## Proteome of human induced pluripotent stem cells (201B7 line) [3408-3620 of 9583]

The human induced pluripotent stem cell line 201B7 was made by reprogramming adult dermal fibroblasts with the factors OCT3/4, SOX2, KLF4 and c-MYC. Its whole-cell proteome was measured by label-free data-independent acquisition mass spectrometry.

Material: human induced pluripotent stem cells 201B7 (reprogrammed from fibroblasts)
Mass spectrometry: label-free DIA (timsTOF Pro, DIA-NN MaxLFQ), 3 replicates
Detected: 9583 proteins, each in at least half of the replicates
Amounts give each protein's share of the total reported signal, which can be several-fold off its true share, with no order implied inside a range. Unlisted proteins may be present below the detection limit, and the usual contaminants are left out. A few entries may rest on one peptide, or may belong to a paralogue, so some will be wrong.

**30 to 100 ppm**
AATF
ABCC1
ACOT8
ACTN1
AGTPBP1
ANKRD34A
ANLN
ANOS1
ARFIP2
ARL8B
ASL
ATP11C
ATP1A2
ATP2C1
AUH
AUP1
AVL9
BORCS5
BRAF
BRD7
BROX
BUB1
CASC3
CD320
CDC26
CDK11B
CDK5RAP1
CDK7
CDKN2AIPNL
CHM
CIAO2A
CLIP2
CNN3
COG3
COG7
COL6A1
COQ8A
CUL5
CYP20A1
DCAKD
DDX51
DERPC
DHX38
DIS3L2
DMAP1
DOLPP1
DPH5
DPP9
EEA1
EEF2K
EI24
EIF1
EIF2D
ENPP1
EP400
ERICH1
FADD
FADS1
FAIM
FAM117B
FCF1
FHOD1
FIBP
GABARAPL1
GAN
GGA1
GLE1
GMIP
GOLGB1
GOSR2
HDAC3
HDGF
HEXIM2
HIP1R
HLA-DRA
HMMR
HPS3
HS1BP3
IFT74
INTS3
ISCA2
ITGAV
JADE1
KIF23
LANCL2
LLGL2
LMAN2L
LPCAT4
LRRC31
MACROD1
MAP2K1
MAP7D3
MCM3AP
MED1
MED16
METTL14
METTL16
METTL9
MGMT
MIOS
MKLN1
MLH1
MMP14
MOSPD2
MPDZ
MRPL3
MRPS24
MRPS26
MRPS5
MTFP1
MYO18A
NCK1
NCKIPSD
NCOA6
NDC1
NDUFA7
NECTIN1
NELFE
NEO1
NFS1
NFXL1
NHEJ1
NOC3L
NOTCH3
NSL1
NT5C3A
OC90
OS9
OSBPL11
PADI6
PANK4
PAXBP1
PAXX
PBK
PBXIP1
PCLAF
PDCD6IP
PDK1
PGR
PIK3C3
PIK3R4
POGLUT2
POLR2L
POLR2M
POLR3B
PPIL2
PRDM10
PRKACB
PTGES2
PYCARD
Q6ZSR9 – Uncharacterized protein FLJ45252
RABGGTB
RAD51AP1
RALBP1
RAMAC
RANBP9
RANGRF
RBM5
RIC8A
RNF167
RNF181
RPL36A
RTN3
S100A6
SATB2
SCRN2
SEC16A
SERTAD2
SFT2D3
SINHCAF
SKP2
SLC44A1
SMIM12
SNX17
SNX2
SRA1
SRSF12
STAT2
STEAP3
STEEP1
STX3
STX4
STXBP2
SUPV3L1
SYN1
TAF6
THAP11
TLK1
TMED1
TMEM131
TMEM160
TPBG
TRAPPC2L
TRIM27
TRIP12
TRIP4
UBE4A
UHRF2
USP24
USP46
VAMP8
VEZT
VPS16
VPS33B
VPS35L
WASHC4
WBP2
WFS1
XIAP
YRDC
ZFYVE21
ZNF24
ZNF93